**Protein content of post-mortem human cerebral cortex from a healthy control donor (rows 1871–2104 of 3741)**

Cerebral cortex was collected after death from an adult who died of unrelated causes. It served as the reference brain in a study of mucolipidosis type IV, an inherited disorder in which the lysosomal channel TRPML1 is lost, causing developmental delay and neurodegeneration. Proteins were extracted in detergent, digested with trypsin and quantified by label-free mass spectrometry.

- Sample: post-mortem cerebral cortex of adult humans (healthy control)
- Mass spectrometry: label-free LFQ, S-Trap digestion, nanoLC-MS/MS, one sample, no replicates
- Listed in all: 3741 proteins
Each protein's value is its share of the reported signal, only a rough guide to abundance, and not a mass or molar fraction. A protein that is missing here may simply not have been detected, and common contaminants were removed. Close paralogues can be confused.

HEXB (Beta-hexosaminidase subunit beta): 38 ppm; PCBD1 (Pterin-4-alpha-carbinolamine dehydratase): 38 ppm; ACAD8 (Isobutyryl-CoA dehydrogenase, mitochondrial): 38 ppm; CBX3 (Chromobox protein homolog 3): 38 ppm; RPS15 (Small ribosomal subunit protein uS19): 38 ppm; KIFBP (KIF-binding protein): 38 ppm; SART3 (Spliceosome associated factor 3, U4/U6 recycling protein): 38 ppm; TRIM72 (Tripartite motif-containing protein 72): 38 ppm; NUDT21 (Cleavage and polyadenylation specificity factor subunit 5): 38 ppm; GALNS (N-acetylgalactosamine-6-sulfatase): 38 ppm; AP3S1 (AP-3 complex subunit sigma-1): 38 ppm; SF3B3 (Splicing factor 3B subunit 3): 38 ppm.
SCG5 (Neuroendocrine protein 7B2): 38 ppm; PLXNB1 (Plexin-B1): 38 ppm; RPL24 (Large ribosomal subunit protein eL24): 38 ppm; ADAR (Double-stranded RNA-specific adenosine deaminase): 37 ppm; AGFG1 (Arf-GAP domain and FG repeat-containing protein 1): 37 ppm; NAXE (NAD(P)H-hydrate epimerase): 37 ppm; ENSA (Alpha-endosulfine): 37 ppm; GET3 (ATPase GET3): 37 ppm; RBBP4 (Histone-binding protein RBBP4): 37 ppm; STXBP3 (Syntaxin-binding protein 3): 37 ppm; LGALS3 (Galectin-3): 37 ppm; SLC25A46 (Mitochondrial outer membrane protein SLC25A46): 37 ppm.
LRRC4B (Leucine-rich repeat-containing protein 4B): 37 ppm; PCNP (PEST proteolytic signal-containing nuclear protein): 37 ppm; MBOAT7 (Membrane-bound acylglycerophosphatidylinositol O-acyltransferase MBOAT7): 37 ppm; PFDN1 (Prefoldin subunit 1): 37 ppm; SF3A3 (Splicing factor 3A subunit 3): 37 ppm; COPS8 (COP9 signalosome complex subunit 8): 37 ppm; PPP1CA (Serine/threonine-protein phosphatase PP1-alpha catalytic subunit): 37 ppm; DNAJB1 (DnaJ homolog subfamily B member 1): 37 ppm; UCHL3 (Ubiquitin carboxyl-terminal hydrolase isozyme L3): 37 ppm; GAK (Cyclin-G-associated kinase): 37 ppm; NCK2 (Cytoplasmic protein NCK2): 37 ppm; ALAD (Delta-aminolevulinic acid dehydratase): 37 ppm.
SNX3 (Sorting nexin-3): 37 ppm; FXR1 (RNA-binding protein FXR1): 37 ppm; SHANK2 (SH3 and multiple ankyrin repeat domains protein 2): 37 ppm; LRRC40 (Leucine-rich repeat-containing protein 40): 37 ppm; HDHD3 (Haloacid dehalogenase-like hydrolase domain-containing protein 3): 37 ppm; FIBP (Acidic fibroblast growth factor intracellular-binding protein): 37 ppm; CDKL5 (Cyclin-dependent kinase-like 5): 37 ppm; HDAC11 (Histone deacetylase 11): 37 ppm; RIC8A (Chaperone Ric-8A): 37 ppm; PPP1R12A (Protein phosphatase 1 regulatory subunit 12A): 37 ppm; DTNA/DTNB (Dystrobrevin alpha): 36 ppm; NUDT5 (ADP-sugar pyrophosphatase): 36 ppm.
AVL9 (Late secretory pathway protein AVL9 homolog): 36 ppm; PPM1F (Protein phosphatase 1F): 36 ppm; PUF60 (Poly(U)-binding-splicing factor PUF60): 36 ppm; TMEM126A (Transmembrane protein 126A): 36 ppm; ANKMY2 (Ankyrin repeat and MYND domain-containing protein 2): 36 ppm; CUL4B (Cullin-4B): 36 ppm; NAP1L5 (Nucleosome assembly protein 1-like 5): 36 ppm; ANKS1B (Ankyrin repeat and sterile alpha motif domain-containing protein 1B): 36 ppm; THOP1 (Thimet oligopeptidase): 36 ppm; DNAJB6 (DnaJ homolog subfamily B member 6): 36 ppm; RBM14 (RNA-binding protein 14): 36 ppm; NEBL (Nebulette): 36 ppm.
NBEA (Neurobeachin): 36 ppm; DAG1 (Dystroglycan 1): 36 ppm; SF3A1 (Splicing factor 3A subunit 1): 36 ppm; PRUNE2 (Protein prune homolog 2): 36 ppm; RPL14 (Large ribosomal subunit protein eL14): 36 ppm; GRK2 (Beta-adrenergic receptor kinase 1): 36 ppm; MPRIP (Myosin phosphatase Rho-interacting protein): 36 ppm; FAM169A (Soluble lamin-associated protein of 75 kDa): 35 ppm; METTL26 (Methyltransferase-like 26): 35 ppm; SDHD (Succinate dehydrogenase [ubiquinone] cytochrome b small subunit, mitochondrial): 35 ppm; DDOST (Dolichyl-diphosphooligosaccharide--protein glycosyltransferase 48 kDa subunit): 35 ppm; MAP7D1 (MAP7 domain-containing protein 1): 35 ppm.
MTOR (Serine/threonine-protein kinase mTOR): 35 ppm; DENR (Density-regulated protein): 35 ppm; CCDC152 (Coiled-coil domain-containing protein 152): 35 ppm; GABRB3 (Gamma-aminobutyric acid receptor subunit beta-3): 35 ppm; PLD3 (5'-3' exonuclease PLD3): 35 ppm; TKFC (Triokinase/FMN cyclase): 35 ppm; SCO1 (Protein SCO1 homolog, mitochondrial): 35 ppm; DAAM2 (Disheveled-associated activator of morphogenesis 2): 35 ppm; SOD3 (Extracellular superoxide dismutase [Cu-Zn]): 35 ppm; LCMT1 (Leucine carboxyl methyltransferase 1): 35 ppm; FN1 (Fibronectin): 35 ppm; PSMB7 (Proteasome subunit beta type-7): 35 ppm.
OXSR1 (Serine/threonine-protein kinase OSR1): 35 ppm; EIF3F (Eukaryotic translation initiation factor 3 subunit F): 35 ppm; GRIA1 (Glutamate receptor 1): 35 ppm; PFAS (Phosphoribosylformylglycinamidine synthase): 35 ppm; FAHD2A (Oxaloacetate tautomerase FAHD2A, mitochondrial): 35 ppm; EXOC7 (Exocyst complex component 7): 35 ppm; PDAP1 (28 kDa heat- and acid-stable phosphoprotein): 35 ppm; ASPA (Aspartoacylase): 35 ppm; ZYX (Zyxin): 35 ppm; HYCC2 (Hyccin 2): 35 ppm; HECTD4 (Probable E3 ubiquitin-protein ligase HECTD4): 35 ppm; NENF (Neudesin): 35 ppm.
COASY (Bifunctional coenzyme A synthase): 35 ppm; SAR1A (Small COPII coat GTPase SAR1A): 35 ppm; PTPRA (Receptor-type tyrosine-protein phosphatase alpha): 35 ppm; PTPN9 (Tyrosine-protein phosphatase non-receptor type 9): 35 ppm; PSMA2 (Proteasome subunit alpha type-2): 35 ppm; RPL36 (Large ribosomal subunit protein eL36): 35 ppm; VPS13C (Intermembrane lipid transfer protein VPS13C): 34 ppm; UBL4A (Ubiquitin-like protein 4A): 34 ppm; EIPR1 (EARP and GARP complex-interacting protein 1): 34 ppm; SLC25A1 (Tricarboxylate transport protein, mitochondrial): 34 ppm; ETF1 (Eukaryotic peptide chain release factor subunit 1): 34 ppm; RPS24 (Small ribosomal subunit protein eS24): 34 ppm.
NDUFAF4 (NADH dehydrogenase [ubiquinone] 1 alpha subcomplex assembly factor 4): 34 ppm; TMED7 (Transmembrane emp24 domain-containing protein 7): 34 ppm; SDR39U1 (Epimerase family protein SDR39U1): 34 ppm; ACSBG1 (Long-chain-fatty-acid--CoA ligase ACSBG1): 34 ppm; PSMD7 (26S proteasome non-ATPase regulatory subunit 7): 34 ppm; RTCA (RNA 3'-terminal phosphate cyclase): 34 ppm; WNK2 (Serine/threonine-protein kinase WNK2): 34 ppm; CD38 (ADP-ribosyl cyclase/cyclic ADP-ribose hydrolase 1): 34 ppm; PSMF1 (Proteasome inhibitor PI31 subunit): 34 ppm; ANXA4 (Annexin A4): 34 ppm; GPR179 (Probable G-protein coupled receptor 179): 34 ppm; HBS1L (HBS1-like protein): 34 ppm.
PDP1 ([Pyruvate dehydrogenase [acetyl-transferring]]-phosphatase 1, mitochondrial): 34 ppm; BRI3BP/ARHGEF17 (BRI3-binding protein): 34 ppm; SNX30 (Sorting nexin-30): 33 ppm; COL14A1 (Collagen alpha-1(XIV) chain): 33 ppm; RNPEP (Aminopeptidase B): 33 ppm; CLINT1 (Clathrin interactor 1): 33 ppm; AP1S1 (AP-1 complex subunit sigma-1A): 33 ppm; ATPAF1 (ATP synthase mitochondrial F1 complex assembly factor 1): 33 ppm; NDUFB2 (NADH dehydrogenase [ubiquinone] 1 beta subcomplex subunit 2, mitochondrial): 33 ppm; SULT4A1 (Sulfotransferase 4A1): 33 ppm; ADK (Adenosine kinase): 33 ppm; GNPDA2 (Glucosamine-6-phosphate deaminase 2): 33 ppm.
VPS51 (Vacuolar protein sorting-associated protein 51 homolog): 33 ppm; USP15 (Ubiquitin carboxyl-terminal hydrolase 15): 33 ppm; PLXNB2 (Plexin-B2): 33 ppm; FAM120A (Constitutive coactivator of PPAR-gamma-like protein 1): 33 ppm; RASGRF1 (Ras-specific guanine nucleotide-releasing factor 1): 33 ppm; ATXN10 (Ataxin-10): 33 ppm; FMN2 (Formin-2): 33 ppm; PAIP1 (Polyadenylate-binding protein-interacting protein 1): 33 ppm; EIF1/EIF1B (Eukaryotic translation initiation factor 1): 33 ppm; MRPS18B (Small ribosomal subunit protein mS40): 32 ppm; VPS18 (Vacuolar protein sorting-associated protein 18 homolog): 32 ppm; UBAP2L (Ubiquitin-associated protein 2-like): 32 ppm.
ADO (2-aminoethanethiol dioxygenase): 32 ppm; MAP6D1 (MAP6 domain-containing protein 1): 32 ppm; CLPTM1 (Putative lipid scramblase CLPTM1): 32 ppm; MCAM (Cell surface glycoprotein MUC18): 32 ppm; GNG7 (Guanine nucleotide-binding protein G(I)/G(S)/G(O) subunit gamma-7): 32 ppm; PNP (Purine nucleoside phosphorylase): 32 ppm; CDKN1B (Cyclin-dependent kinase inhibitor 1B): 32 ppm; SRSF7 (Serine/arginine-rich splicing factor 7): 32 ppm; SEC62 (Translocation protein SEC62): 32 ppm; EXOC8 (Exocyst complex component 8): 32 ppm; SF3B1 (Splicing factor 3B subunit 1): 32 ppm; VPS11 (Vacuolar protein sorting-associated protein 11 homolog): 32 ppm.
GATM (Glycine amidinotransferase, mitochondrial): 32 ppm; GNB4 (Guanine nucleotide-binding protein subunit beta-4): 32 ppm; ATAD1 (Outer mitochondrial transmembrane helix translocase): 32 ppm; PLCG1 (1-phosphatidylinositol 4,5-bisphosphate phosphodiesterase gamma-1): 32 ppm; CNPY2 (Protein canopy homolog 2): 32 ppm; FUNDC2 (FUN14 domain-containing protein 2): 32 ppm; TMEM163 (Transmembrane protein 163): 32 ppm; ARHGDIB (Rho GDP-dissociation inhibitor 2): 32 ppm; SNX12 (Sorting nexin-12): 32 ppm; PLEKHA1 (Pleckstrin homology domain-containing family A member 1): 32 ppm; PSMD9 (26S proteasome non-ATPase regulatory subunit 9): 32 ppm; LARS2 (Leucine--tRNA ligase, mitochondrial): 32 ppm.
ZC2HC1A (Zinc finger C2HC domain-containing protein 1A): 31 ppm; SNTA1 (Alpha-1-syntrophin): 31 ppm; ABRAXAS2 (BRISC complex subunit Abraxas 2): 31 ppm; TIGAR (Fructose-2,6-bisphosphatase TIGAR): 31 ppm; CHCHD4 (Mitochondrial intermembrane space import and assembly protein 40): 31 ppm; CTNND1 (Catenin delta-1): 31 ppm; BZW1 (eIF5-mimic protein 2): 31 ppm; TMT1A (Thiol S-methyltransferase TMT1A): 31 ppm; TESC (Calcineurin B homologous protein 3): 31 ppm; ARMC1 (Armadillo repeat-containing protein 1): 31 ppm; NOMO1/NOMO3/NOMO2 (BOS complex subunit NOMO1): 31 ppm; PEX5L (PEX5-related protein): 31 ppm.
ABCE1 (ATP-binding cassette sub-family E member 1): 31 ppm; MPV17 (Mitochondrial inner membrane protein Mpv17): 31 ppm; ISCA1 (Iron-sulfur cluster assembly 1 homolog, mitochondrial): 31 ppm; DGKZ (Diacylglycerol kinase zeta): 31 ppm; CENPE (Centromere-associated protein E): 31 ppm; SNRPD1 (Small nuclear ribonucleoprotein Sm D1): 31 ppm; TTC1 (Tetratricopeptide repeat protein 1): 31 ppm; AKT3 (RAC-gamma serine/threonine-protein kinase): 31 ppm; RALB (Ras-related protein Ral-B): 31 ppm; CPD (Carboxypeptidase D): 31 ppm; NFU1 (NFU1 iron-sulfur cluster scaffold homolog, mitochondrial): 31 ppm; SLC25A25 (Mitochondrial adenyl nucleotide antiporter SLC25A25): 30 ppm.
MRPS22 (Small ribosomal subunit protein mS22): 30 ppm; SLK (STE20-like serine/threonine-protein kinase): 30 ppm; FKBP8 (Peptidyl-prolyl cis-trans isomerase FKBP8): 30 ppm; MICOS10 (MICOS complex subunit MIC10): 30 ppm; EXOC3 (Exocyst complex component 3): 30 ppm; DUT (Deoxyuridine 5'-triphosphate nucleotidohydrolase, mitochondrial): 30 ppm; SNRNP200 (U5 small nuclear ribonucleoprotein 200 kDa helicase): 30 ppm; SHC3 (SHC-transforming protein 3): 30 ppm; CTSA (Lysosomal protective protein): 30 ppm; SCN2B (Sodium channel regulatory subunit beta-2): 30 ppm; CLIP1 (CAP-Gly domain-containing linker protein 1): 30 ppm; VCPIP1 (Deubiquitinating protein VCPIP1): 30 ppm.
OSBPL1A (Oxysterol-binding protein-related protein 1): 30 ppm; SRC (Proto-oncogene tyrosine-protein kinase Src): 30 ppm; COL4A1 (Collagen alpha-1(IV) chain): 30 ppm; POLG (DNA polymerase subunit gamma-1): 30 ppm; TCEAL6 (Transcription elongation factor A protein-like 6): 30 ppm; CMC1 (COX assembly mitochondrial protein homolog): 30 ppm; COL1A1 (Collagen alpha-1(I) chain): 30 ppm; NT5E (5'-nucleotidase): 30 ppm; TBK1 (Serine/threonine-protein kinase TBK1): 30 ppm; RAB23 (Ras-related protein Rab-23): 30 ppm; GAPVD1 (GTPase-activating protein and VPS9 domain-containing protein 1): 29 ppm; TRIM36 (E3 ubiquitin-protein ligase TRIM36): 29 ppm.
WIPI2 (WD repeat domain phosphoinositide-interacting protein 2): 29 ppm; FAM171B (Protein FAM171B): 29 ppm; ITGB1 (Integrin beta-1): 29 ppm; ZYG11B (Protein zyg-11 homolog B): 29 ppm; GNG3 (Guanine nucleotide-binding protein G(I)/G(S)/G(O) subunit gamma-3): 29 ppm; PSMB3 (Proteasome subunit beta type-3): 29 ppm; TNPO1 (Transportin-1): 29 ppm; VPS4A (Vacuolar protein sorting-associated protein 4A): 29 ppm; SLC30A1 (Proton-coupled zinc antiporter SLC30A1): 29 ppm; WASF3 (Actin-binding protein WASF3): 29 ppm; STIM1 (Stromal interaction molecule 1): 29 ppm; ATG7 (Ubiquitin-like modifier-activating enzyme ATG7): 29 ppm.
TIMM50 (Mitochondrial import inner membrane translocase subunit TIM50): 29 ppm; PURB (Transcriptional regulator protein Pur-beta): 29 ppm; COQ8A (Atypical kinase COQ8A, mitochondrial): 29 ppm; ATXN2L (Ataxin-2-like protein): 29 ppm; LAMA5 (Laminin subunit alpha-5): 29 ppm; WSB2 (WD repeat and SOCS box-containing protein 2): 29 ppm.